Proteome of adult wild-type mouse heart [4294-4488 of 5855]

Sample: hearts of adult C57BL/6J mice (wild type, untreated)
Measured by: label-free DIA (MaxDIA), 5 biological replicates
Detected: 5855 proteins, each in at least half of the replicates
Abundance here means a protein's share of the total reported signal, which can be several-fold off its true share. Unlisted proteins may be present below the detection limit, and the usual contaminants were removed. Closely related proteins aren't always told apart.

{"Rank": 4294, "Gene name": "Krt8", "Amount (ppm)": 2.8, "Seen in": "5/5"}
{"Rank": 4295, "Gene name": "Spen", "Amount (ppm)": 2.8, "Seen in": "5/5"}
{"Rank": 4296, "Gene name": "Vps41", "Amount (ppm)": 2.8, "Seen in": "5/5"}
{"Rank": 4297, "Gene name": "Ythdc2", "Amount (ppm)": 2.8, "Seen in": "5/5"}
{"Rank": 4298, "Gene name": "Vma21", "Amount (ppm)": 2.8, "Seen in": "5/5"}
{"Rank": 4299, "Gene name": "Tfb2m", "Amount (ppm)": 2.8, "Seen in": "5/5"}
{"Rank": 4300, "Gene name": "Hip1r", "Amount (ppm)": 2.8, "Seen in": "5/5"}
{"Rank": 4301, "Gene name": "Mocs1", "Amount (ppm)": 2.8, "Seen in": "5/5"}
{"Rank": 4302, "Gene name": "Insr", "Amount (ppm)": 2.8, "Seen in": "5/5"}
{"Rank": 4303, "Gene name": "Sfxn4", "Amount (ppm)": 2.8, "Seen in": "5/5"}
{"Rank": 4304, "Gene name": "Hpdl", "Amount (ppm)": 2.8, "Seen in": "5/5"}
{"Rank": 4305, "Gene name": "Psmb9", "Amount (ppm)": 2.8, "Seen in": "5/5"}
{"Rank": 4306, "Gene name": "Naa50", "Amount (ppm)": 2.8, "Seen in": "5/5"}
{"Rank": 4307, "Gene name": "Cc2d1a", "Amount (ppm)": 2.8, "Seen in": "5/5"}
{"Rank": 4308, "Gene name": "Stx6", "Amount (ppm)": 2.8, "Seen in": "5/5"}
{"Rank": 4309, "Gene name": "Tbce", "Amount (ppm)": 2.8, "Seen in": "5/5"}
{"Rank": 4310, "Gene name": "Apod", "Amount (ppm)": 2.8, "Seen in": "5/5"}
{"Rank": 4311, "Gene name": "Slc25a15", "Amount (ppm)": 2.8, "Seen in": "5/5"}
{"Rank": 4312, "Gene name": "Cnot7", "Amount (ppm)": 2.8, "Seen in": "5/5"}
{"Rank": 4313, "Gene name": "Hbb-bh1/Hbb-bh0", "Amount (ppm)": 2.8, "Seen in": "5/5"}
{"Rank": 4314, "Gene name": "Rragd", "Amount (ppm)": 2.8, "Seen in": "5/5"}
{"Rank": 4315, "Gene name": "Aven", "Amount (ppm)": 2.8, "Seen in": "5/5"}
{"Rank": 4316, "Gene name": "Trp53i11", "Amount (ppm)": 2.8, "Seen in": "5/5"}
{"Rank": 4317, "Gene name": "Mto1", "Amount (ppm)": 2.8, "Seen in": "5/5"}
{"Rank": 4318, "Gene name": "Nup133", "Amount (ppm)": 2.8, "Seen in": "5/5"}
{"Rank": 4319, "Gene name": "Eif4enif1", "Amount (ppm)": 2.8, "Seen in": "5/5"}
{"Rank": 4320, "Gene name": "Ifit3", "Amount (ppm)": 2.8, "Seen in": "5/5"}
{"Rank": 4321, "Gene name": "Acbd5", "Amount (ppm)": 2.8, "Seen in": "5/5"}
{"Rank": 4322, "Gene name": "Ermp1", "Amount (ppm)": 2.8, "Seen in": "5/5"}
{"Rank": 4323, "Gene name": "Slc3a2", "Amount (ppm)": 2.8, "Seen in": "5/5"}
{"Rank": 4324, "Gene name": "Srsf10", "Amount (ppm)": 2.8, "Seen in": "5/5"}
{"Rank": 4325, "Gene name": "Igkv6-32", "Amount (ppm)": 2.8, "Seen in": "5/5"}
{"Rank": 4326, "Gene name": "Vamp4", "Amount (ppm)": 2.8, "Seen in": "5/5"}
{"Rank": 4327, "Gene name": "Stat2", "Amount (ppm)": 2.8, "Seen in": "5/5"}
{"Rank": 4328, "Gene name": "Gar1", "Amount (ppm)": 2.8, "Seen in": "5/5"}
{"Rank": 4329, "Gene name": "Dapk3", "Amount (ppm)": 2.8, "Seen in": "5/5"}
{"Rank": 4330, "Gene name": "Cirbp", "Amount (ppm)": 2.8, "Seen in": "5/5"}
{"Rank": 4331, "Gene name": "Ddx39a", "Amount (ppm)": 2.7, "Seen in": "5/5"}
{"Rank": 4332, "Gene name": "Ddi2", "Amount (ppm)": 2.7, "Seen in": "5/5"}
{"Rank": 4333, "Gene name": "Lgals3bp", "Amount (ppm)": 2.7, "Seen in": "5/5"}
{"Rank": 4334, "Gene name": "Retreg1", "Amount (ppm)": 2.7, "Seen in": "5/5"}
{"Rank": 4335, "Gene name": "Ppp1r18", "Amount (ppm)": 2.7, "Seen in": "5/5"}
{"Rank": 4336, "Gene name": "Bag5", "Amount (ppm)": 2.7, "Seen in": "5/5"}
{"Rank": 4337, "Gene name": "Derl1", "Amount (ppm)": 2.7, "Seen in": "5/5"}
{"Rank": 4338, "Gene name": "Wdsub1", "Amount (ppm)": 2.7, "Seen in": "5/5"}
{"Rank": 4339, "Gene name": "Ndrg4", "Amount (ppm)": 2.7, "Seen in": "5/5"}
{"Rank": 4340, "Gene name": "Rbm25", "Amount (ppm)": 2.7, "Seen in": "5/5"}
{"Rank": 4341, "Gene name": "Dagla", "Amount (ppm)": 2.7, "Seen in": "5/5"}
{"Rank": 4342, "Gene name": "Mtmr2", "Amount (ppm)": 2.7, "Seen in": "5/5"}
{"Rank": 4343, "Gene name": "Gsta1/Gsta2", "Amount (ppm)": 2.7, "Seen in": "5/5"}
{"Rank": 4344, "Gene name": "Ehbp1", "Amount (ppm)": 2.7, "Seen in": "5/5"}
{"Rank": 4345, "Gene name": "Cetn2", "Amount (ppm)": 2.7, "Seen in": "5/5"}
{"Rank": 4346, "Gene name": "Eif2s3y", "Amount (ppm)": 2.7, "Seen in": "5/5"}
{"Rank": 4347, "Gene name": "Zfyve16", "Amount (ppm)": 2.7, "Seen in": "5/5"}
{"Rank": 4348, "Gene name": "Rela", "Amount (ppm)": 2.7, "Seen in": "5/5"}
{"Rank": 4349, "Gene name": "Bak1", "Amount (ppm)": 2.7, "Seen in": "5/5"}
{"Rank": 4350, "Gene name": "Mboat7", "Amount (ppm)": 2.7, "Seen in": "5/5"}
{"Rank": 4351, "Gene name": "Nup35", "Amount (ppm)": 2.7, "Seen in": "5/5"}
{"Rank": 4352, "Gene name": "Znf768", "Amount (ppm)": 2.7, "Seen in": "5/5"}
{"Rank": 4353, "Gene name": "Map2k7", "Amount (ppm)": 2.7, "Seen in": "5/5"}
{"Rank": 4354, "Gene name": "Cpsf2", "Amount (ppm)": 2.7, "Seen in": "5/5"}
{"Rank": 4355, "Gene name": "Cep43", "Amount (ppm)": 2.7, "Seen in": "5/5"}
{"Rank": 4356, "Gene name": "Igkv9-120", "Amount (ppm)": 2.7, "Seen in": "5/5"}
{"Rank": 4357, "Gene name": "Tor1aip2", "Amount (ppm)": 2.7, "Seen in": "5/5"}
{"Rank": 4358, "Gene name": "Trip6", "Amount (ppm)": 2.7, "Seen in": "5/5"}
{"Rank": 4359, "Gene name": "Dhrsx", "Amount (ppm)": 2.7, "Seen in": "5/5"}
{"Rank": 4360, "Gene name": "Exog", "Amount (ppm)": 2.7, "Seen in": "5/5"}
{"Rank": 4361, "Gene name": "Arap1", "Amount (ppm)": 2.7, "Seen in": "5/5"}
{"Rank": 4362, "Gene name": "Ptpn2", "Amount (ppm)": 2.7, "Seen in": "5/5"}
{"Rank": 4363, "Gene name": "Dmac2", "Amount (ppm)": 2.7, "Seen in": "5/5"}
{"Rank": 4364, "Gene name": "Septin10", "Amount (ppm)": 2.7, "Seen in": "5/5"}
{"Rank": 4365, "Gene name": "Kidins220", "Amount (ppm)": 2.7, "Seen in": "5/5"}
{"Rank": 4366, "Gene name": "Pggt1b", "Amount (ppm)": 2.7, "Seen in": "5/5"}
{"Rank": 4367, "Gene name": "Znf207", "Amount (ppm)": 2.7, "Seen in": "5/5"}
{"Rank": 4368, "Gene name": "Bin1", "Amount (ppm)": 2.7, "Seen in": "5/5"}
{"Rank": 4369, "Gene name": "Trappc2l", "Amount (ppm)": 2.7, "Seen in": "5/5"}
{"Rank": 4370, "Gene name": "Cdk17", "Amount (ppm)": 2.7, "Seen in": "5/5"}
{"Rank": 4371, "Gene name": "Map2", "Amount (ppm)": 2.7, "Seen in": "5/5"}
{"Rank": 4372, "Gene name": "Nefl", "Amount (ppm)": 2.7, "Seen in": "5/5"}
{"Rank": 4373, "Gene name": "Brox", "Amount (ppm)": 2.7, "Seen in": "5/5"}
{"Rank": 4374, "Gene name": "Ankzf1", "Amount (ppm)": 2.7, "Seen in": "5/5"}
{"Rank": 4375, "Gene name": "Mapkapk3", "Amount (ppm)": 2.7, "Seen in": "5/5"}
{"Rank": 4376, "Gene name": "Tmem230", "Amount (ppm)": 2.7, "Seen in": "5/5"}
{"Rank": 4377, "Gene name": "Ddc", "Amount (ppm)": 2.7, "Seen in": "5/5"}
{"Rank": 4378, "Gene name": "Lsm14a", "Amount (ppm)": 2.6, "Seen in": "5/5"}
{"Rank": 4379, "Gene name": "Sec61a2", "Amount (ppm)": 2.6, "Seen in": "5/5"}
{"Rank": 4380, "Gene name": "Ak6", "Amount (ppm)": 2.6, "Seen in": "4/5"}
{"Rank": 4381, "Gene name": "Slc38a3", "Amount (ppm)": 2.6, "Seen in": "5/5"}
{"Rank": 4382, "Gene name": "Cyp20a1", "Amount (ppm)": 2.6, "Seen in": "5/5"}
{"Rank": 4383, "Gene name": "Ppp1r14a", "Amount (ppm)": 2.6, "Seen in": "5/5"}
{"Rank": 4384, "Gene name": "Creb1", "Amount (ppm)": 2.6, "Seen in": "5/5"}
{"Rank": 4385, "Gene name": "Qsox2", "Amount (ppm)": 2.6, "Seen in": "5/5"}
{"Rank": 4386, "Gene name": "Mief2", "Amount (ppm)": 2.6, "Seen in": "5/5"}
{"Rank": 4387, "Gene name": "Nmnat1", "Amount (ppm)": 2.6, "Seen in": "5/5"}
{"Rank": 4388, "Gene name": "Fto", "Amount (ppm)": 2.6, "Seen in": "5/5"}
{"Rank": 4389, "Gene name": "Slc9a1", "Amount (ppm)": 2.6, "Seen in": "5/5"}
{"Rank": 4390, "Gene name": "Acsl4", "Amount (ppm)": 2.6, "Seen in": "5/5"}
{"Rank": 4391, "Gene name": "Diaph2", "Amount (ppm)": 2.6, "Seen in": "5/5"}
{"Rank": 4392, "Gene name": "Seh1l", "Amount (ppm)": 2.6, "Seen in": "5/5"}
{"Rank": 4393, "Gene name": "Dmxl1", "Amount (ppm)": 2.6, "Seen in": "5/5"}
{"Rank": 4394, "Gene name": "Ighv1-18", "Amount (ppm)": 2.6, "Seen in": "5/5"}
{"Rank": 4395, "Gene name": "Fgd5", "Amount (ppm)": 2.6, "Seen in": "5/5"}
{"Rank": 4396, "Gene name": "Ptprg", "Amount (ppm)": 2.6, "Seen in": "5/5"}
{"Rank": 4397, "Gene name": "Rbbp6", "Amount (ppm)": 2.6, "Seen in": "5/5"}
{"Rank": 4398, "Gene name": "Cryzl1", "Amount (ppm)": 2.6, "Seen in": "5/5"}
{"Rank": 4399, "Gene name": "Pbld2/Pbld1", "Amount (ppm)": 2.6, "Seen in": "5/5"}
{"Rank": 4400, "Gene name": "Ganc", "Amount (ppm)": 2.6, "Seen in": "5/5"}
{"Rank": 4401, "Gene name": "Fbxo21", "Amount (ppm)": 2.6, "Seen in": "5/5"}
{"Rank": 4402, "Gene name": "Klc2", "Amount (ppm)": 2.6, "Seen in": "5/5"}
{"Rank": 4403, "Gene name": "Dpp4", "Amount (ppm)": 2.6, "Seen in": "5/5"}
{"Rank": 4404, "Gene name": "Sntb1", "Amount (ppm)": 2.6, "Seen in": "5/5"}
{"Rank": 4405, "Gene name": "Fhl3", "Amount (ppm)": 2.6, "Seen in": "5/5"}
{"Rank": 4406, "Gene name": "Cryl1", "Amount (ppm)": 2.6, "Seen in": "5/5"}
{"Rank": 4407, "Gene name": "Yes1", "Amount (ppm)": 2.6, "Seen in": "5/5"}
{"Rank": 4408, "Gene name": "Acsm5", "Amount (ppm)": 2.6, "Seen in": "5/5"}
{"Rank": 4409, "Gene name": "Armc8", "Amount (ppm)": 2.6, "Seen in": "5/5"}
{"Rank": 4410, "Gene name": "Slc25a29", "Amount (ppm)": 2.6, "Seen in": "5/5"}
{"Rank": 4411, "Gene name": "Herc1", "Amount (ppm)": 2.6, "Seen in": "5/5"}
{"Rank": 4412, "Gene name": "Fam120c", "Amount (ppm)": 2.6, "Seen in": "5/5"}
{"Rank": 4413, "Gene name": "Tpmt", "Amount (ppm)": 2.6, "Seen in": "5/5"}
{"Rank": 4414, "Gene name": "Stk11ip", "Amount (ppm)": 2.6, "Seen in": "5/5"}
{"Rank": 4415, "Gene name": "Znrd2", "Amount (ppm)": 2.6, "Seen in": "5/5"}
{"Rank": 4416, "Gene name": "Nrip2", "Amount (ppm)": 2.6, "Seen in": "5/5"}
{"Rank": 4417, "Gene name": "Tanc1", "Amount (ppm)": 2.6, "Seen in": "5/5"}
{"Rank": 4418, "Gene name": "F10", "Amount (ppm)": 2.6, "Seen in": "5/5"}
{"Rank": 4419, "Gene name": "Samd9l", "Amount (ppm)": 2.6, "Seen in": "5/5"}
{"Rank": 4420, "Gene name": "Pym1", "Amount (ppm)": 2.6, "Seen in": "5/5"}
{"Rank": 4421, "Gene name": "Arhgef10l", "Amount (ppm)": 2.6, "Seen in": "5/5"}
{"Rank": 4422, "Gene name": "Gabarapl2", "Amount (ppm)": 2.6, "Seen in": "5/5"}
{"Rank": 4423, "Gene name": "Vamp7", "Amount (ppm)": 2.6, "Seen in": "5/5"}
{"Rank": 4424, "Gene name": "Kcmf1", "Amount (ppm)": 2.6, "Seen in": "5/5"}
{"Rank": 4425, "Gene name": "Nup88", "Amount (ppm)": 2.6, "Seen in": "5/5"}
{"Rank": 4426, "Gene name": "Sdf2", "Amount (ppm)": 2.6, "Seen in": "5/5"}
{"Rank": 4427, "Gene name": "Tbc1d15", "Amount (ppm)": 2.6, "Seen in": "5/5"}
{"Rank": 4428, "Gene name": "Serinc1", "Amount (ppm)": 2.6, "Seen in": "5/5"}
{"Rank": 4429, "Gene name": "Atp2c1", "Amount (ppm)": 2.6, "Seen in": "5/5"}
{"Rank": 4430, "Gene name": "Minpp1", "Amount (ppm)": 2.6, "Seen in": "5/5"}
{"Rank": 4431, "Gene name": "Apoc4", "Amount (ppm)": 2.6, "Seen in": "5/5"}
{"Rank": 4432, "Gene name": "Pabpn1", "Amount (ppm)": 2.6, "Seen in": "5/5"}
{"Rank": 4433, "Gene name": "Dgkz", "Amount (ppm)": 2.6, "Seen in": "5/5"}
{"Rank": 4434, "Gene name": "Tmcc1", "Amount (ppm)": 2.6, "Seen in": "5/5"}
{"Rank": 4435, "Gene name": "Plekho2", "Amount (ppm)": 2.6, "Seen in": "5/5"}
{"Rank": 4436, "Gene name": "Bche", "Amount (ppm)": 2.6, "Seen in": "5/5"}
{"Rank": 4437, "Gene name": "Ccdc25", "Amount (ppm)": 2.6, "Seen in": "5/5"}
{"Rank": 4438, "Gene name": "Rmdn2", "Amount (ppm)": 2.6, "Seen in": "5/5"}
{"Rank": 4439, "Gene name": "Mme", "Amount (ppm)": 2.5, "Seen in": "5/5"}
{"Rank": 4440, "Gene name": "Vipas39", "Amount (ppm)": 2.5, "Seen in": "5/5"}
{"Rank": 4441, "Gene name": "Mindy1", "Amount (ppm)": 2.5, "Seen in": "5/5"}
{"Rank": 4442, "Gene name": "Nherf1", "Amount (ppm)": 2.5, "Seen in": "5/5"}
{"Rank": 4443, "Gene name": "Washc1", "Amount (ppm)": 2.5, "Seen in": "5/5"}
{"Rank": 4444, "Gene name": "Gucy1a2", "Amount (ppm)": 2.5, "Seen in": "5/5"}
{"Rank": 4445, "Gene name": "Nup107", "Amount (ppm)": 2.5, "Seen in": "5/5"}
{"Rank": 4446, "Gene name": "Tbcel", "Amount (ppm)": 2.5, "Seen in": "5/5"}
{"Rank": 4447, "Gene name": "Galnt2", "Amount (ppm)": 2.5, "Seen in": "5/5"}
{"Rank": 4448, "Gene name": "Srgap2", "Amount (ppm)": 2.5, "Seen in": "5/5"}
{"Rank": 4449, "Gene name": "Tspan3", "Amount (ppm)": 2.5, "Seen in": "5/5"}
{"Rank": 4450, "Gene name": "Rasa3", "Amount (ppm)": 2.5, "Seen in": "5/5"}
{"Rank": 4451, "Gene name": "Rwdd1", "Amount (ppm)": 2.5, "Seen in": "5/5"}
{"Rank": 4452, "Gene name": "Dpm3", "Amount (ppm)": 2.5, "Seen in": "5/5"}
{"Rank": 4453, "Gene name": "Shroom2", "Amount (ppm)": 2.5, "Seen in": "5/5"}
{"Rank": 4454, "Gene name": "Nsun2", "Amount (ppm)": 2.5, "Seen in": "5/5"}
{"Rank": 4455, "Gene name": "Gykl1", "Amount (ppm)": 2.5, "Seen in": "4/5"}
{"Rank": 4456, "Gene name": "Ighv3-6", "Amount (ppm)": 2.5, "Seen in": "5/5"}
{"Rank": 4457, "Gene name": "Actr3b", "Amount (ppm)": 2.5, "Seen in": "5/5"}
{"Rank": 4458, "Gene name": "Zdbf2", "Amount (ppm)": 2.5, "Seen in": "5/5"}
{"Rank": 4459, "Gene name": "Ahsa2", "Amount (ppm)": 2.5, "Seen in": "5/5"}
{"Rank": 4460, "Gene name": "Kif16b", "Amount (ppm)": 2.5, "Seen in": "5/5"}
{"Rank": 4461, "Gene name": "Wdr3", "Amount (ppm)": 2.5, "Seen in": "5/5"}
{"Rank": 4462, "Gene name": "Smap1", "Amount (ppm)": 2.5, "Seen in": "5/5"}
{"Rank": 4463, "Gene name": "Itch", "Amount (ppm)": 2.5, "Seen in": "5/5"}
{"Rank": 4464, "Gene name": "Rhob", "Amount (ppm)": 2.5, "Seen in": "5/5"}
{"Rank": 4465, "Gene name": "Zyg11b", "Amount (ppm)": 2.5, "Seen in": "5/5"}
{"Rank": 4466, "Gene name": "Lmtk2", "Amount (ppm)": 2.5, "Seen in": "5/5"}
{"Rank": 4467, "Gene name": "Cask", "Amount (ppm)": 2.5, "Seen in": "5/5"}
{"Rank": 4468, "Gene name": "Mtfmt", "Amount (ppm)": 2.5, "Seen in": "5/5"}
{"Rank": 4469, "Gene name": "Srsf9", "Amount (ppm)": 2.5, "Seen in": "5/5"}
{"Rank": 4470, "Gene name": "Fuca2", "Amount (ppm)": 2.5, "Seen in": "5/5"}
{"Rank": 4471, "Gene name": "Clec16a", "Amount (ppm)": 2.5, "Seen in": "5/5"}
{"Rank": 4472, "Gene name": "Cyp2u1", "Amount (ppm)": 2.5, "Seen in": "5/5"}
{"Rank": 4473, "Gene name": "Itpr1", "Amount (ppm)": 2.5, "Seen in": "5/5"}
{"Rank": 4474, "Gene name": "Gga3", "Amount (ppm)": 2.5, "Seen in": "5/5"}
{"Rank": 4475, "Gene name": "Ak9", "Amount (ppm)": 2.5, "Seen in": "5/5"}
{"Rank": 4476, "Gene name": "Ggh", "Amount (ppm)": 2.5, "Seen in": "5/5"}
{"Rank": 4477, "Gene name": "Naa20", "Amount (ppm)": 2.5, "Seen in": "5/5"}
{"Rank": 4478, "Gene name": "Taok3", "Amount (ppm)": 2.5, "Seen in": "5/5"}
{"Rank": 4479, "Gene name": "Fcn1", "Amount (ppm)": 2.5, "Seen in": "5/5"}
{"Rank": 4480, "Gene name": "Mtg2", "Amount (ppm)": 2.5, "Seen in": "5/5"}
{"Rank": 4481, "Gene name": "Cfap36", "Amount (ppm)": 2.5, "Seen in": "5/5"}
{"Rank": 4482, "Gene name": "Stk38l", "Amount (ppm)": 2.5, "Seen in": "5/5"}
{"Rank": 4483, "Gene name": "2700097O09Rik", "Amount (ppm)": 2.5, "Seen in": "5/5"}
{"Rank": 4484, "Gene name": "Mms19", "Amount (ppm)": 2.5, "Seen in": "5/5"}
{"Rank": 4485, "Gene name": "Art4", "Amount (ppm)": 2.5, "Seen in": "5/5"}
{"Rank": 4486, "Gene name": "Gga2", "Amount (ppm)": 2.5, "Seen in": "5/5"}
{"Rank": 4487, "Gene name": "Antkmt", "Amount (ppm)": 2.4, "Seen in": "5/5"}
{"Rank": 4488, "Gene name": "Tbcc", "Amount (ppm)": 2.4, "Seen in": "5/5"}